## Homo sapiens Centrosome-associated protein 350 (CEP350) (entries 1 to 157 of 315)

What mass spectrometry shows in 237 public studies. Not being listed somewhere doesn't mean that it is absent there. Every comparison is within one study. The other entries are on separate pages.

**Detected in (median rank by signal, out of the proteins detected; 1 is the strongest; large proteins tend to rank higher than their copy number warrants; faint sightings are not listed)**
- CD8+ T cell clones [rank 75 of 2800 (1 study)]
- NLF cells [rank 500 of 3600 (1 study)]
- colon goblet cells [rank 840 of 6800 (1 study)]
- RC-K8 cells [rank 920 of 7800 (1 study)]
- KBM-7 cells [rank 1100 of 7500 (1 study)]
- D283 Med cells [rank 1400 of 9600 (1 study)]
- NCI-H929 cells [rank 1400 of 8500 (1 study)]
- A549-ACE2 cells [rank 1200 of 5700 (1 study)]
- JJN-3 cells [rank 1500 of 8400 (1 study)]
- colon organoids [rank 1400 of 7500 (1 study)]
- A549-ACE2 cells (Homo sapiens with Severe acute respiratory syndrome-related coronavirus) [rank 1300 of 5700 (1 study)]
- OCI-Ly1 cells [rank 1700 of 7900 (1 study)]
- bone marrow plasma cells [rank 1800 of 5900 (1 study)]
- BT-20 cells [rank 2100 of 8100 (1 study)]
- SEM cells [rank 2100 of 8100 (1 study)]
- iPSC-derived macrophages [rank 2200 of 9100 (1 study)]
- HFFF-TERT fibroblasts (Homo sapiens with human cytomegalovirus) [rank 1800 of 5800 (1 study)]
- CD4+ T cells [rank 1800 of 5200 (2 studies, 1600 to 2000)]
- H9 embryonic stem cells [rank 1800 of 4600 (1 study)]
- lymphoma cell lines [rank 2600 of 9100 (1 study)]
- transplanted colon organoids [rank 1900 of 4700 (1 study)]
- LM2 cells [rank 2400 of 7400 (1 study)]
- 293T cells [rank 2400 of 7600 (1 study)]
- hCMEC/D3 cells [rank 1600 of 3200 (1 study)]
- heart left ventricle [rank 1400 of 2500 (1 study)]
- OCI-AML3 cells [rank 2000 of 4500 (2 studies, 1300 to 2600)]
- HFFF-TERT fibroblasts (Homo sapiens with Human betaherpesvirus 5) [rank 2400 of 7000 (2 studies, 1800 to 3100)]
- SW620 cells [rank 2700 of 7900 (1 study)]
- 293T cells (Homo sapiens with Severe acute respiratory syndrome coronavirus 2) [rank 2600 of 7600 (1 study)]
- glioma stem cells [rank 2800 of 8500 (2 studies, 1300 to 4300)]
- cultured breast cell line [rank 2600 of 6900 (1 study)]
- NALM-6 cells [rank 2800 of 8100 (1 study)]
- THP-1 macrophages [rank 2000 of 4000 (2 studies, 360 to 3600)]
- CD8+ T cells [rank 1600 of 2600 (1 study)]
- MAST109 cells [rank 2900 of 8700 (1 study)]
- Huh7 cells (Homo sapiens with Severe acute respiratory syndrome coronavirus 2) [rank 2800 of 7600 (1 study)]
- Mast97 cells [rank 3000 of 8700 (1 study)]
- OCI-AML2 cells [rank 2300 of 5200 (2 studies, 1900 to 2800)]
- intestinal organoid monolayers [rank 2600 of 6300 (1 study)]
- KCNR cells [rank 3100 of 8700 (1 study)]
- MM6 cells [rank 2600 of 5900 (1 study)]
- LS180 cells [rank 3500 of 11000 (1 study)]
- SK-BR-3 cells [rank 2600 of 5700 (2 studies, 1800 to 3300)]
- mesenchymal stem cells [rank 2800 of 6900 (2 studies, 2400 to 3300)]
- SH-SY5Y cells [rank 3200 of 8600 (8 studies, middle half 2700 to 3400)]
- iPSC-derived astrocytes [rank 2800 of 6900 (2 studies, 2700 to 3000)]
- T-ALL cells [rank 3000 of 7500 (1 study)]
- A549-ACE2 cells (Homo sapiens with Severe acute respiratory syndrome coronavirus 2) [rank 2700 of 6000 (2 studies, 1000 to 4400)]
- Mono-Mac-6 cells [rank 2700 of 6000 (1 study)]
- Flp-In T-REx 293 cells [rank 3200 of 8300 (1 study)]
- fibroblasts (Homo sapiens with Human betaherpesvirus 5) [rank 2900 of 6900 (1 study)]
- urothelial cells (Homo sapiens with BK polyomavirus) [rank 3100 of 7500 (1 study)]
- HPAC cells [rank 2800 of 6100 (1 study)]
- intestinal organoid monolayers (Homo sapiens with microbial community) [rank 2900 of 6300 (1 study)]
- urothelial cells [rank 3200 of 7500 (1 study)]
- renal proximal tubular epithelial cells (Homo sapiens with BK polyomavirus) [rank 3200 of 7500 (1 study)]
- fibroblasts (Homo sapiens with Murine respirovirus) [rank 3100 of 7300 (1 study)]
- HEL92.1.7 cells [rank 2800 of 5800 (1 study)]
- K562 cells [rank 3100 of 6900 (11 studies, middle half 1600 to 3900)]
- renal proximal tubular epithelial cells [rank 3200 of 7500 (1 study)]
- SKM-1 cells [rank 2900 of 6000 (1 study)]
- MD55A3 cells [rank 3300 of 7700 (1 study)]
- MCF7 cells [rank 3400 of 7800 (5 studies, 620 to 5100)]
- THP-1 cells [rank 3000 of 6100 (3 studies, 2600 to 3700)]
- 1321N1 cells [rank 4000 of 11000 (1 study)]
- SK-MEL-28 cells [rank 4100 of 11000 (1 study)]
- AML cells [rank 3000 of 5800 (2 studies, 2900 to 3100)]
- MDA-MB-468 cells [rank 3600 of 8200 (2 studies, 3400 to 3700)]
- stem cell-derived cerebral organoids [rank 3000 of 5600 (1 study)]
- HaCaT cells [rank 3600 of 8400 (3 studies, 3000 to 5000)]
- Panc 10.05 cells [rank 2900 of 5500 (1 study)]
- Kasumi-1 cells [rank 2900 of 5200 (2 studies, 2700 to 3100)]
- PLB-985 cells [rank 3100 of 5900 (1 study)]
- MEL202 R625G-DEG cells [rank 3600 of 7900 (1 study)]
- ME-1 cells [rank 3100 of 5800 (1 study)]
- UT-7 cells [rank 3200 of 5900 (1 study)]
- RS4;11 cells [rank 3200 of 5800 (1 study)]
- Hs 578T cells [rank 3100 of 5500 (1 study)]
- embryonic stem cells [rank 4000 of 9300 (2 studies, 3800 to 4200)]
- Huh7 cells [rank 4200 of 9800 (3 studies, 2800 to 6200)]
- MM.1S cells [rank 3500 of 7000 (3 studies, 760 to 3800)]
- SUM159PT cells [rank 3400 of 6400 (2 studies, 3200 to 3500)]
- HaCaT cells (Homo sapiens with Human alphaherpesvirus 1) [rank 3200 of 5800 (1 study)]
- SIG-M5 cells [rank 3200 of 5800 (1 study)]
- HEK293 cells [rank 3600 of 7400 (14 studies, middle half 3400 to 4400)]
- embryoid bodies [rank 3600 of 7200 (1 study)]
- MCF7 and T47D cells [rank 3700 of 7400 (1 study)]
- HepG2 cells [rank 3900 of 8200 (3 studies, 2600 to 5100)]
- foreskin fibroblasts [rank 3700 of 7200 (1 study)]
- A-498 cells [rank 3800 of 7400 (1 study)]
- cancer cell lines [rank 3800 of 7300 (1 study)]
- iPSC-derived microglia [rank 3600 of 6500 (1 study)]
- COR-L24 cells [rank 4100 of 8500 (1 study)]
- EOL-1 cells [rank 3400 of 5900 (1 study)]
- RKO cells [rank 3800 of 7100 (2 studies, 2600 to 4900)]
- peripheral blood mononuclear cells [rank 3500 of 6100 (2 studies, 3400 to 3600)]
- KG-1 cells [rank 3500 of 6000 (1 study)]
- N/TERT-1 keratinocytes [rank 3700 of 6900 (1 study)]
- fibroblasts [rank 3800 of 7000 (2 studies, 3100 to 4500)]
- OCI-AML5 cells [rank 3500 of 5900 (1 study)]
- A549 cells (Homo sapiens with Influenza A virus) [rank 4300 of 8800 (2 studies, 3200 to 5300)]
- MDA-MB-231 cells [rank 3800 of 7000 (8 studies, middle half 2900 to 4400)]
- MDA-MB-231-LM2 cells [rank 3400 of 5600 (1 study)]
- Jurkat cells [rank 4000 of 7700 (5 studies, 920 to 6400)]
- HEK293 Flp-In cells [rank 4200 of 8400 (1 study)]
- induced pluripotent stem cells [rank 3900 of 7200 (3 studies, 3300 to 4600)]
- T47D cells [rank 3400 of 5600 (1 study)]
- SET-2 cells [rank 3600 of 5900 (1 study)]
- Ewing sarcoma cells [rank 4000 of 7300 (1 study)]
- blood neutrophils [rank 3400 of 5000 (1 study)]
- HMC3 cells [rank 4300 of 8100 (2 studies, 4200 to 4500)]
- HEK293T cells [rank 4200 of 7600 (13 studies, middle half 2600 to 4900)]
- IMR-90 cells [rank 4500 of 8800 (1 study)]
- U-937 cells [rank 3700 of 5800 (3 studies, 2100 to 3900)]
- SD-1 cells [rank 3700 of 5700 (1 study)]
- ML-2 cells [rank 3800 of 5800 (1 study)]
- osteoblasts [rank 4200 of 7100 (1 study)]
- ovarian clear cell carcinoma cells [rank 3900 of 6100 (1 study)]
- peripheral blood leukemia cells [rank 3800 of 5800 (1 study)]
- A549 cells [rank 4400 of 7700 (6 studies, 3400 to 5200)]
- monocyte-derived macrophages [rank 3800 of 5700 (1 study)]
- iPSC-derived neuronal cells [rank 4400 of 7600 (1 study)]
- AGS cells [rank 3600 of 5200 (2 studies, 3600 to 3700)]
- hTERT RPE-1 cells [rank 4400 of 7800 (2 studies, 3800 to 5100)]
- K029A cells [rank 4100 of 6600 (1 study)]
- KG-1a cells [rank 3900 of 6000 (1 study)]
- THP-1 macrophages (Homo sapiens with Vaccinia virus) [rank 4300 of 7200 (1 study)]
- EGI-1 cells [rank 3900 of 5800 (1 study)]
- HL-60 cells [rank 3800 of 5700 (1 study)]
- OV81.2 cells [rank 4300 of 7200 (1 study)]
- CD34+ hematopoietic stem/progenitor cells [rank 4200 of 7000 (1 study)]
- SW1990 cells [rank 4300 of 7000 (1 study)]
- NB4 cells [rank 4000 of 6000 (1 study)]
- Ishikawa cells [rank 4300 of 6800 (1 study)]
- LS1034 cells [rank 4600 of 7900 (1 study)]
- NCI-H1975 cells [rank 4600 of 7900 (1 study)]
- placenta barrier model [rank 4400 of 7000 (1 study)]
- U2OS cells [rank 4700 of 8000 (3 studies, 4400 to 6200)]
- PL-21 cells [rank 4000 of 5700 (1 study)]
- hESC-derived organoids [rank 4500 of 7200 (1 study)]
- MV4-11 cells [rank 4700 of 7700 (2 studies, 3500 to 5900)]
- pancreatic cancer cells [rank 4200 of 6300 (1 study)]
- trophectoderm-like cells [rank 5000 of 8600 (1 study)]
- WM239A cells [rank 4500 of 7200 (1 study)]
- valve interstitial cells [rank 4700 of 7600 (1 study)]
- NB1 cells [rank 4900 of 8300 (2 studies, 3700 to 6100)]
- SK-MEL-2 cells [rank 4800 of 8000 (1 study)]
- cancer-associated fibroblasts [rank 4300 of 6400 (1 study)]
- osteosarcoma cells [rank 4600 of 7100 (1 study)]
- iPSC-derived retinal pigment epithelium [rank 4700 of 7600 (1 study)]
- A431 cells [rank 4800 of 8000 (2 studies, 4200 to 5500)]
- BT-549 cells [rank 4800 of 7500 (1 study)]
- OV231 cells [rank 4700 of 7200 (1 study)]
- PANC-1 cells [rank 5100 of 8200 (2 studies)]
- MOLM-13 cells [rank 4900 of 7600 (2 studies, 3600 to 6200)]
- mesangial cells [rank 4700 of 6800 (1 study)]
- HT-29 cells [rank 4900 of 7500 (3 studies, 3100 to 6600)]